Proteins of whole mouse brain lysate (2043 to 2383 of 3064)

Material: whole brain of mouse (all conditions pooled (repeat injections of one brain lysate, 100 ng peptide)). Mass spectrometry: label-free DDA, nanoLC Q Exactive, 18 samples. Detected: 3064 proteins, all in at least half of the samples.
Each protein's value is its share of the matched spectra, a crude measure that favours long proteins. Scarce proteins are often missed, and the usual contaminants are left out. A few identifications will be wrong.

| rank | gene | protein name | amount (ppm) |
| --- | --- | --- | --- |
| 2043 | Csnk1d | Casein kinase I isoform delta | 91 |
| 2044 | Msra | Mitochondrial peptide methionine sulfoxide reductase | 91 |
| 2045 | Ist1 | IST1 homolog | 90 |
| 2046 | Ruvbl2 | RuvB-like 2 | 90 |
| 2047 | Mark3 | MAP/microtubule affinity-regulating kinase 3 | 90 |
| 2048 | Ppp1r2 | Protein phosphatase inhibitor 2 | 90 |
| 2049 | Wdr44 | WD repeat-containing protein 44 | 90 |
| 2050 | Trappc6b | Trafficking protein particle complex subunit 6B | 90 |
| 2051 | Bag5 | BAG family molecular chaperone regulator 5 | 89 |
| 2052 | Larp1 | La-related protein 1 | 89 |
| 2053 | Snrpd3 | Small nuclear ribonucleoprotein Sm D3 | 89 |
| 2054 | Nt5dc3 | 5'-nucleotidase domain-containing protein 3 | 89 |
| 2055 | Rbm39 | RNA-binding protein 39 | 89 |
| 2056 | Bzw1 | eIF5-mimic protein 2 | 89 |
| 2057 | Tpd52 | Tumor protein D52 | 89 |
| 2058 | Tmx4 | Thioredoxin-related transmembrane protein 4 | 89 |
| 2059 | Cmtm5 | CKLF-like MARVEL transmembrane domain-containing protein 5 | 89 |
| 2060 | Eftud2 | 116 kDa U5 small nuclear ribonucleoprotein component | 89 |
| 2061 | Comt | Catechol O-methyltransferase | 89 |
| 2062 | Clpp | ATP-dependent Clp protease proteolytic subunit, mitochondrial | 88 |
| 2063 | Tra2b | Transformer-2 protein homolog beta | 88 |
| 2064 | Tsfm | Elongation factor Ts, mitochondrial | 88 |
| 2065 | Ccdc127 | Coiled-coil domain-containing protein 127 | 88 |
| 2066 | Praf2 | PRA1 family protein 2 | 88 |
| 2067 | Smpd3 | Sphingomyelin phosphodiesterase 3 | 88 |
| 2068 | Eif2s2 | Eukaryotic translation initiation factor 2 subunit 2 | 88 |
| 2069 | Ptpra | Receptor-type tyrosine-protein phosphatase alpha | 88 |
| 2070 | Trnt1 | CCA tRNA nucleotidyltransferase 1, mitochondrial | 88 |
| 2071 | Rap1b | Ras-related protein Rap-1b | 88 |
| 2072 | Babam2 | BRISC and BRCA1-A complex member 2 | 88 |
| 2073 | Pef1 | Peflin | 88 |
| 2074 | Asl | Argininosuccinate lyase | 88 |
| 2075 | Synrg | Synergin gamma | 88 |
| 2076 | Ssbp1 | Single-stranded DNA-binding protein, mitochondrial | 88 |
| 2077 | Drg2 | Developmentally-regulated GTP-binding protein 2 | 87 |
| 2078 | Vps50 | Syndetin | 87 |
| 2079 | Tmsb10 | Thymosin beta-10 | 87 |
| 2080 | Ccdc6 | Coiled-coil domain-containing protein 6 | 87 |
| 2081 | Atp6ap2 | Renin receptor | 87 |
| 2082 | Mtfp1 | Mitochondrial fission process protein 1 | 87 |
| 2083 | Tmem11 | Transmembrane protein 11, mitochondrial | 87 |
| 2084 | Slmap | Sarcolemmal membrane-associated protein | 87 |
| 2085 | Btbd17 | BTB/POZ domain-containing protein 17 | 87 |
| 2086 | Fn3k | Fructosamine-3-kinase | 87 |
| 2087 | Snrpe | Small nuclear ribonucleoprotein E | 87 |
| 2088 | Rdh14 | Retinol dehydrogenase 14 | 86 |
| 2089 | Rbm3 | RNA-binding protein 3 | 86 |
| 2090 | Bcas3 | BCAS3 microtubule associated cell migration factor | 86 |
| 2091 | Vwa8 | von Willebrand factor A domain-containing protein 8 | 86 |
| 2092 | Anxa11 | Annexin A11 | 86 |
| 2093 | Srpk2 | SRSF protein kinase 2 | 86 |
| 2094 | Tnc | Tenascin | 86 |
| 2095 | Q91V76 | Ester hydrolase C11orf54 homolog | 86 |
| 2096 | Gapvd1 | GTPase-activating protein and VPS9 domain-containing protein 1 | 86 |
| 2097 | Gmpr | GMP reductase 1 | 86 |
| 2098 | Lactb | Serine beta-lactamase-like protein LACTB, mitochondrial | 86 |
| 2099 | Exoc8 | Exocyst complex component 8 | 86 |
| 2100 | Igsf21 | Immunoglobulin superfamily member 21 | 86 |
| 2101 | Arfip2 | Arfaptin-2 | 86 |
| 2102 | Mat2b | Methionine adenosyltransferase 2 subunit beta | 85 |
| 2103 | Gga3 | ADP-ribosylation factor-binding protein GGA3 | 85 |
| 2104 | Pgm3 | Phosphoacetylglucosamine mutase | 85 |
| 2105 | Ahnak | AHNAK nucleoprotein | 85 |
| 2106 | Tfg | TFG protein | 85 |
| 2107 | Cst3 | Cystatin-C | 85 |
| 2108 | Atp5f1e | ATP synthase F(1) complex subunit epsilon, mitochondrial | 85 |
| 2109 | Sf3a3 | Splicing factor 3A subunit 3 | 85 |
| 2110 | Sec13 | Protein SEC13 homolog | 85 |
| 2111 | Armc10 | Armadillo repeat-containing protein 10 | 85 |
| 2112 | Exoc2 | Exocyst complex component 2 | 85 |
| 2113 | Numa1 | Nuclear mitotic apparatus protein 1 | 85 |
| 2114 | Acad8 | Isobutyryl-CoA dehydrogenase, mitochondrial | 85 |
| 2115 | Chmp6 | Charged multivesicular body protein 6 | 85 |
| 2116 | Synj2bp | Synaptojanin-2-binding protein | 84 |
| 2117 | Fhl1 | Four and a half LIM domains protein 1 | 84 |
| 2118 | Mindy1 | Ubiquitin carboxyl-terminal hydrolase MINDY-1 | 84 |
| 2119 | Sdcbp | Syntenin-1 | 84 |
| 2120 | Timm50 | Mitochondrial import inner membrane translocase subunit TIM50 | 84 |
| 2121 | Prodh | Proline dehydrogenase 1, mitochondrial | 84 |
| 2122 | Cyp46a1 | Cholesterol 24-hydroxylase | 84 |
| 2123 | Comtd1 | Catechol O-methyltransferase domain-containing protein 1 | 84 |
| 2124 | Tiprl | TIP41-like protein | 84 |
| 2125 | Camkk1 | Calcium/calmodulin-dependent protein kinase kinase 1 | 84 |
| 2126 | Clstn1 | Calsyntenin-1 | 84 |
| 2127 | Tagln2 | Transgelin-2 | 84 |
| 2128 | Penk | Proenkephalin-A | 84 |
| 2129 | Ak2 | Adenylate kinase 2, mitochondrial | 83 |
| 2130 | Ssr4 | Translocon-associated protein subunit delta | 83 |
| 2131 | Tspan2 | Tetraspanin-2 | 83 |
| 2132 | Ptpn5 | Tyrosine-protein phosphatase non-receptor type 5 | 83 |
| 2133 | Stxbp3 | Syntaxin-binding protein 3 | 83 |
| 2134 | C1qb | Complement C1q subcomponent subunit B | 82 |
| 2135 | Tcp11l1 | T-complex protein 11-like protein 1 | 82 |
| 2136 | Dnajb11 | DnaJ homolog subfamily B member 11 | 82 |
| 2137 | Pcdh9 | Protocadherin 9 | 82 |
| 2138 | Cacna1b | Voltage-dependent N-type calcium channel subunit alpha-1B | 82 |
| 2139 | Paip1 | Polyadenylate-binding protein-interacting protein 1 | 82 |
| 2140 | Stum | Protein stum homolog | 82 |
| 2141 | Usp46 | Ubiquitin carboxyl-terminal hydrolase 46 | 82 |
| 2142 | Abcb7 | Iron-sulfur clusters transporter ABCB7, mitochondrial | 81 |
| 2143 | Pkia | cAMP-dependent protein kinase inhibitor alpha | 81 |
| 2144 | Fn3krp | Ketosamine-3-kinase | 81 |
| 2145 | Prkcd | Protein kinase C delta type | 81 |
| 2146 | Plcg1 | 1-phosphatidylinositol 4,5-bisphosphate phosphodiesterase gamma-1 | 81 |
| 2147 | Sec24b | SEC24 homolog B, COPII coat complex component | 81 |
| 2148 | Mpst | 3-mercaptopyruvate sulfurtransferase | 81 |
| 2149 | Rab8b | Ras-related protein Rab-8B | 81 |
| 2150 | Pdcd5 | Programmed cell death protein 5 | 81 |
| 2151 | Ndufaf4 | NADH dehydrogenase [ubiquinone] 1 alpha subcomplex assembly factor 4 | 81 |
| 2152 | Cit | Citron Rho-interacting kinase | 81 |
| 2153 | Rap2a | Ras-related protein Rap-2a | 81 |
| 2154 | Rpl11 | Large ribosomal subunit protein uL5 | 81 |
| 2155 | Timm29 | Mitochondrial import inner membrane translocase subunit Tim29 | 81 |
| 2156 | Vti1b | Vesicle transport through interaction with t-SNAREs homolog 1B | 81 |
| 2157 | Gtf2i | General transcription factor II-I | 81 |
| 2158 | Magi2 | Membrane-associated guanylate kinase, WW and PDZ domain-containing protein 2 | 80 |
| 2159 | Carmil2 | Capping protein, Arp2/3 and myosin-I linker protein 2 | 80 |
| 2160 | Taco1 | Translational activator of cytochrome c oxidase 1 | 80 |
| 2161 | Rpl21 | Large ribosomal subunit protein eL21 | 80 |
| 2162 | Specc1 | Cytospin-B | 80 |
| 2163 | Ipcef1 | Interactor protein for cytohesin exchange factors 1 | 80 |
| 2164 | Tmx1 | Thioredoxin-related transmembrane protein 1 | 80 |
| 2165 | Tmed2 | Transmembrane emp24 domain-containing protein 2 | 80 |
| 2166 | Anp32b | Acidic leucine-rich nuclear phosphoprotein 32 family member B | 79 |
| 2167 | Kcnip4 | Kv channel-interacting protein 4 | 79 |
| 2168 | Tomm20 | Mitochondrial import receptor subunit TOM20 homolog | 79 |
| 2169 | Svop | Synaptic vesicle 2-related protein | 79 |
| 2170 | Srrt | Serrate RNA effector molecule homolog | 78 |
| 2171 | Rnf14 | E3 ubiquitin-protein ligase RNF14 | 78 |
| 2172 | Dnajb6 | DnaJ homolog subfamily B member 6 | 78 |
| 2173 | Cmbl | Carboxymethylenebutenolidase homolog | 78 |
| 2174 | Hcn2 | Potassium/sodium hyperpolarization-activated cyclic nucleotide-gated channel 2 | 78 |
| 2175 | Adam10 | Disintegrin and metalloproteinase domain-containing protein 10 | 78 |
| 2176 | Prrc2c | Protein PRRC2C | 78 |
| 2177 | Iqsec3 | IQ motif and SEC7 domain-containing protein 3 | 78 |
| 2178 | Srp54 | Signal recognition particle subunit SRP54 | 78 |
| 2179 | Ago2 | Protein argonaute-2 | 78 |
| 2180 | Traf3 | TNF receptor-associated factor 3 | 77 |
| 2181 | U2af1 | Splicing factor U2AF 35 kDa subunit | 77 |
| 2182 | Pnn | Pinin | 77 |
| 2183 | Sgsm1 | Small G protein signaling modulator 1 | 77 |
| 2184 | Pmm2 | Phosphomannomutase 2 | 77 |
| 2185 | Ubxn1 | UBX domain-containing protein 1 | 77 |
| 2186 | Cacng2 | Voltage-dependent calcium channel gamma-2 subunit | 77 |
| 2187 | Appl2 | DCC-interacting protein 13-beta | 77 |
| 2188 | Fau | Ubiquitin-like FUBI-ribosomal protein eS30 fusion protein | 77 |
| 2189 | Ephx1 | Epoxide hydrolase 1 | 76 |
| 2190 | Fahd1 | Oxaloacetate tautomerase FAHD1, mitochondrial | 76 |
| 2191 | Celf4 | CUGBP Elav-like family member 4 | 76 |
| 2192 | Fgf1 | Fibroblast growth factor 1 | 76 |
| 2193 | Sumo2 | Small ubiquitin-related modifier 2 | 76 |
| 2194 | Rheb | GTP-binding protein Rheb | 76 |
| 2195 | M6pr | Cation-dependent mannose-6-phosphate receptor | 76 |
| 2196 | Twf2 | Twinfilin-2 | 76 |
| 2197 | Cox20 | Cytochrome c oxidase assembly protein COX20, mitochondrial | 76 |
| 2198 | Cacnb1 | Voltage-dependent L-type calcium channel subunit beta-1 | 76 |
| 2199 | Plcxd3 | PI-PLC X domain-containing protein 3 | 76 |
| 2200 | Dctn5 | Dynactin subunit 5 | 76 |
| 2201 | Dazap1 | DAZ-associated protein 1 | 76 |
| 2202 | Ccsap | Centriole, cilia and spindle-associated protein | 75 |
| 2203 | Sqstm1 | Sequestosome-1 | 75 |
| 2204 | Glrx | Glutaredoxin-1 | 75 |
| 2205 | Enah | Protein enabled homolog | 75 |
| 2206 | Golga7 | Golgin subfamily A member 7 | 75 |
| 2207 | Nck1 | SH2/SH3 adapter protein Nck1 | 75 |
| 2208 | Abhd11 | sn-1-specific diacylglycerol lipase ABHD11 | 75 |
| 2209 | Cyp2d22 | Cytochrome P450 | 75 |
| 2210 | Gprc5b | G-protein coupled receptor family C group 5 member B | 75 |
| 2211 | Rpl32 | Large ribosomal subunit protein eL32 | 74 |
| 2212 | Reps2 | RalBP1-associated Eps domain-containing protein 2 | 74 |
| 2213 | Itfg1 | T-cell immunomodulatory protein | 74 |
| 2214 | Thnsl1 | Threonine synthase-like 1 | 74 |
| 2215 | Cdc5l | Cell division cycle 5-like protein | 74 |
| 2216 | Eml2 | Echinoderm microtubule-associated protein-like 2 | 74 |
| 2217 | Svip | Small VCP/p97-interacting protein | 74 |
| 2218 | Uba5 | Ubiquitin-like modifier-activating enzyme 5 | 74 |
| 2219 | Pdcd10 | Programmed cell death protein 10 | 74 |
| 2220 | Rimoc1 | RAB7A-interacting MON1-CCZ1 complex subunit 1 | 74 |
| 2221 | Gprin3 | G protein-regulated inducer of neurite outgrowth 3 | 74 |
| 2222 | Bles03 | UPF0696 protein C11orf68 homolog | 74 |
| 2223 | Kcnj10 | ATP-sensitive inward rectifier potassium channel 10 | 74 |
| 2224 | Abhd10 | Palmitoyl-protein thioesterase ABHD10, mitochondrial | 73 |
| 2225 | Txndc12 | Thioredoxin domain-containing protein 12 | 73 |
| 2226 | Pepd | Xaa-Pro dipeptidase | 73 |
| 2227 | Cbr3 | Carbonyl reductase [NADPH] 3 | 73 |
| 2228 | Cyth2 | Cytohesin-2 | 73 |
| 2229 | Ggps1 | Geranylgeranyl pyrophosphate synthase | 73 |
| 2230 | Nova2 | RNA-binding protein Nova-2 | 73 |
| 2231 | Tsr2 | Pre-rRNA-processing protein TSR2 homolog | 73 |
| 2232 | Daam2 | Disheveled-associated activator of morphogenesis 2 | 73 |
| 2233 | Nif3l1 | NIF3-like protein 1 | 73 |
| 2234 | Gaa | Lysosomal alpha-glucosidase | 73 |
| 2235 | Cnr1 | Cannabinoid receptor 1 | 73 |
| 2236 | Apoa2 | Apolipoprotein A-II | 73 |
| 2237 | Abraxas2 | BRISC complex subunit Abraxas 2 | 73 |
| 2238 | Rasgrf1 | Ras-specific guanine nucleotide-releasing factor 1 | 73 |
| 2239 | Stt3a | Dolichyl-diphosphooligosaccharide--protein glycosyltransferase subunit STT3A | 73 |
| 2240 | Fgf12 | Fibroblast growth factor 12 | 72 |
| 2241 | Tmt1a | UbiE1 | 72 |
| 2242 | C1qa | Complement C1q subcomponent subunit A | 72 |
| 2243 | Nop58 | Nucleolar protein 58 | 72 |
| 2244 | Ube2d2 | Ubiquitin-conjugating enzyme E2 D2 | 72 |
| 2245 | Ergic1 | Endoplasmic reticulum-Golgi intermediate compartment protein 1 | 72 |
| 2246 | Sh3bgrl2 | SH3 domain-binding glutamic acid-rich-like protein 2 | 71 |
| 2247 | Abcf1 | ATP-binding cassette sub-family F member 1 | 71 |
| 2248 | Agpat1 | 1-acyl-sn-glycerol-3-phosphate acyltransferase alpha | 71 |
| 2249 | Cpt1c | Palmitoyl thioesterase CPT1C | 71 |
| 2250 | Cnpy2 | Protein canopy homolog 2 | 70 |
| 2251 | Lztfl1 | Leucine zipper transcription factor-like protein 1 | 70 |
| 2252 | Akr1e2 | 1,5-anhydro-D-fructose reductase | 70 |
| 2253 | Agpat4 | 1-acyl-sn-glycerol-3-phosphate acyltransferase delta | 70 |
| 2254 | Ahsg | Alpha-2-HS-glycoprotein | 70 |
| 2255 | Chp1 | Calcineurin B homologous protein 1 | 70 |
| 2256 | Lamtor5 | Ragulator complex protein LAMTOR5 | 70 |
| 2257 | Psma4 | Proteasome subunit alpha type-4 | 70 |
| 2258 | Snrpa1 | U2 small nuclear ribonucleoprotein A' | 70 |
| 2259 | Dgke | Diacylglycerol kinase epsilon | 70 |
| 2260 | Mpdu1 | Mannose-P-dolichol utilization defect 1 protein | 70 |
| 2261 | Snrpc | U1 small nuclear ribonucleoprotein C | 70 |
| 2262 | Kcnma1 | Calcium-activated potassium channel subunit alpha-1 | 70 |
| 2263 | Sf3a1 | Splicing factor 3A subunit 1 | 70 |
| 2264 | Gipc1 | PDZ domain-containing protein GIPC1 | 69 |
| 2265 | Arhgef9 | Rho guanine nucleotide exchange factor 9 | 69 |
| 2266 | Acap2 | Arf-GAP with coiled-coil, ANK repeat and PH domain-containing protein 2 | 69 |
| 2267 | Gabrb3 | Gamma-aminobutyric acid receptor subunit beta-3 | 69 |
| 2268 | Cnbp | CCHC-type zinc finger nucleic acid binding protein | 69 |
| 2269 | Pakap | PALM2-AKAP2 fusion protein | 69 |
| 2270 | H2ac21 | Histone H2A type 2-B | 69 |
| 2271 | Tars3 | Threonine--tRNA ligase 2, cytoplasmic | 69 |
| 2272 | Preb | Guanine nucleotide-exchange factor SEC12 | 69 |
| 2273 | Ralb | Ras-related protein Ral-B | 69 |
| 2274 | Flad1 | FAD synthase | 69 |
| 2275 | Bcam | Basal cell adhesion molecule | 69 |
| 2276 | Hspb1 | Heat shock protein beta-1 | 69 |
| 2277 | Eif3k | Eukaryotic translation initiation factor 3 subunit K | 69 |
| 2278 | Gm6793 | Heterogeneous nuclear ribonucleoprotein A3 | 69 |
| 2279 | Myadm | Myeloid-associated differentiation marker | 69 |
| 2280 | Prrc2a | Protein PRRC2A | 69 |
| 2281 | S100a6 | Protein S100-A6 | 69 |
| 2282 | Srprb | Signal recognition particle receptor subunit beta | 69 |
| 2283 | Surf4 | Surfeit locus protein 4 | 69 |
| 2284 | 2310061I04Rik | Uncharacterized protein | 69 |
| 2285 | Macrod1 | ADP-ribose glycohydrolase MACROD1 | 69 |
| 2286 | Sez6l | Seizure 6-like protein | 69 |
| 2287 | Mup11 | Major urinary protein 11 | 69 |
| 2288 | Slc38a3 | Sodium-coupled neutral amino acid transporter 3 | 69 |
| 2289 | Ero1a | ERO1-like protein alpha | 69 |
| 2290 | Hsdl2 | Hydroxysteroid dehydrogenase-like protein 2 | 68 |
| 2291 | Lynx1 | Ly-6/neurotoxin-like protein 1 | 68 |
| 2292 | Drg1 | Developmentally-regulated GTP-binding protein 1 | 68 |
| 2293 | Ufc1 | Ubiquitin-fold modifier-conjugating enzyme 1 | 68 |
| 2294 | C1qc | Complement C1q subcomponent subunit C | 68 |
| 2295 | Rgs8 | Regulator of G-protein signaling 8 | 68 |
| 2296 | Rnps1 | RNA-binding protein with serine-rich domain 1 | 68 |
| 2297 | Emc7 | Endoplasmic reticulum membrane protein complex subunit 7 | 68 |
| 2298 | Gmppb | Mannose-1-phosphate guanylyltransferase catalytic subunit beta | 68 |
| 2299 | Slc27a1 | Long-chain fatty acid transport protein 1 | 68 |
| 2300 | Fam169a | Soluble lamin-associated protein of 75 kDa | 67 |
| 2301 | Dock3 | Dedicator of cytokinesis protein 3 | 67 |
| 2302 | Fxr2 | RNA-binding protein FXR2 | 67 |
| 2303 | Gucy1a2 | Guanylate cyclase soluble subunit alpha-2 | 67 |
| 2304 | Ptk2 | Focal adhesion kinase 1 | 67 |
| 2305 | Entpd2 | Ectonucleoside triphosphate diphosphohydrolase 2 | 67 |
| 2306 | Rpl30 | Large ribosomal subunit protein eL30 | 67 |
| 2307 | Aplp1 | Amyloid beta precursor like protein 1 | 67 |
| 2308 | Prrt1 | Proline-rich transmembrane protein 1 | 66 |
| 2309 | Slc9a6 | Sodium/hydrogen exchanger 6 | 66 |
| 2310 | Hsd17b8 | (3R)-3-hydroxyacyl-CoA dehydrogenase | 66 |
| 2311 | Agpat3 | 1-acyl-sn-glycerol-3-phosphate acyltransferase gamma | 66 |
| 2312 | Snx30 | Sorting nexin-30 | 66 |
| 2313 | Pex14 | Peroxisomal membrane protein PEX14 | 66 |
| 2314 | Arhgap5 | Rho GTPase-activating protein 5 | 66 |
| 2315 | Rpl35 | Large ribosomal subunit protein uL29 | 66 |
| 2316 | Arpin | Arpin | 66 |
| 2317 | Nt5c3a | Cytosolic 5'-nucleotidase 3A | 66 |
| 2318 | Dnm2 | Dynamin-2 | 66 |
| 2319 | Snap29 | Synaptosomal-associated protein 29 | 66 |
| 2320 | Stx16 | Syntaxin-16 | 66 |
| 2321 | Ap1s1 | AP-1 complex subunit sigma-1A | 66 |
| 2322 | Mon2 | Protein MON2 homolog | 66 |
| 2323 | Gss | Glutathione synthetase | 66 |
| 2324 | Acss2 | Acetyl-coenzyme A synthetase, cytoplasmic | 66 |
| 2325 | Qars1 | Glutamine--tRNA ligase | 66 |
| 2326 | Arhgef12 | Rho guanine nucleotide exchange factor 12 | 66 |
| 2327 | Oxsr1 | Serine/threonine-protein kinase OSR1 | 66 |
| 2328 | Hnrnpul1 | Heterogeneous nuclear ribonucleoprotein U-like protein 1 | 65 |
| 2329 | Eps8l2 | Epidermal growth factor receptor kinase substrate 8-like protein 2 | 65 |
| 2330 | Cdkl5 | Cyclin-dependent kinase-like 5 | 65 |
| 2331 | Mcts1 | Malignant T-cell-amplified sequence 1 | 65 |
| 2332 | Sort1 | Sortilin | 65 |
| 2333 | Tbca | Tubulin-specific chaperone A | 65 |
| 2334 | Slc25a46 | Mitochondrial outer membrane protein SLC25A46 | 65 |
| 2335 | Eif3h | Eukaryotic translation initiation factor 3 subunit H | 65 |
| 2336 | Pitpnb | Phosphatidylinositol transfer protein beta isoform | 65 |
| 2337 | Rps6ka2 | Ribosomal protein S6 kinase alpha-2 | 65 |
| 2338 | Rpl36 | Large ribosomal subunit protein eL36 | 65 |
| 2339 | Ghitm | Growth hormone-inducible transmembrane protein | 64 |
| 2340 | Cfap36 | Cilia- and flagella-associated protein 36 | 64 |
| 2341 | Sart3 | Spliceosome associated factor 3, U4/U6 recycling protein | 64 |
| 2342 | Arpp21 | cAMP-regulated phosphoprotein 21 | 64 |
| 2343 | Phkb | Phosphorylase b kinase regulatory subunit beta | 64 |
| 2344 | Ckm | Creatine kinase M-type | 64 |
| 2345 | Opalin | Opalin | 64 |
| 2346 | RO60 | RNA-binding protein Ro60 | 64 |
| 2347 | Cdk17 | Cyclin-dependent kinase 17 | 64 |
| 2348 | Ddc | Aromatic-L-amino-acid decarboxylase | 63 |
| 2349 | Gjc3 | Gap junction gamma-3 protein | 63 |
| 2350 | Hsbp1 | Heat shock factor-binding protein 1 | 63 |
| 2351 | Chtop | Chromatin target of PRMT1 protein | 62 |
| 2352 | Serpinb9 | Leukocyte elastase inhibitor | 62 |
| 2353 | Agfg2 | Arf-GAP domain and FG repeat-containing protein 2 | 62 |
| 2354 | Pmpca | Mitochondrial-processing peptidase subunit alpha | 62 |
| 2355 | Nmt2 | Glycylpeptide N-tetradecanoyltransferase 2 | 62 |
| 2356 | Micos10 | MICOS complex subunit Mic10 | 62 |
| 2357 | Ranbp2 | E3 SUMO-protein ligase RanBP2 | 62 |
| 2358 | Prune2 | Protein prune homolog 2 | 62 |
| 2359 | Hdac2 | Histone deacetylase 2 | 62 |
| 2360 | Reep1 | Receptor expression-enhancing protein 1 | 62 |
| 2361 | Mt1 | Metallothionein-1 | 62 |
| 2362 | Mien1 | Migration and invasion enhancer 1 | 62 |
| 2363 | Crtc1 | CREB-regulated transcription coactivator 1 | 62 |
| 2364 | Pmpcb | Mitochondrial-processing peptidase subunit beta | 62 |
| 2365 | Ndel1 | Nuclear distribution protein nudE-like 1 | 62 |
| 2366 | Lpgat1 | Acyl-CoA:lysophosphatidylglycerol acyltransferase 1 | 62 |
| 2367 | Zranb2 | Zinc finger Ran-binding domain-containing protein 2 | 62 |
| 2368 | Wipf2 | WAS/WASL-interacting protein family member 2 | 62 |
| 2369 | Rab4a | Ras-related protein Rab-4A | 62 |
| 2370 | Nudcd3 | NudC domain-containing protein 3 | 62 |
| 2371 | Rplp1 | Large ribosomal subunit protein P1 | 62 |
| 2372 | Tbc1d31 | TBC1 domain family member 31 | 61 |
| 2373 | Grn | Progranulin | 61 |
| 2374 | Mblac2 | Acyl-coenzyme A thioesterase MBLAC2 | 61 |
| 2375 | Atp9a | Probable phospholipid-transporting ATPase IIA | 61 |
| 2376 | Ncoa5 | Nuclear receptor coactivator 5 | 61 |
| 2377 | Tanc2 | Protein TANC2 | 61 |
| 2378 | Zyx | Zyxin | 61 |
| 2379 | Gfer | FAD-linked sulfhydryl oxidase ALR | 61 |
| 2380 | Tigar | Fructose-2,6-bisphosphatase TIGAR | 61 |
| 2381 | Tmem163 | Transmembrane protein 163 | 61 |
| 2382 | Camk1 | Calcium/calmodulin-dependent protein kinase type 1 | 61 |
| 2383 | Micu3 | Calcium uptake protein 3, mitochondrial | 61 |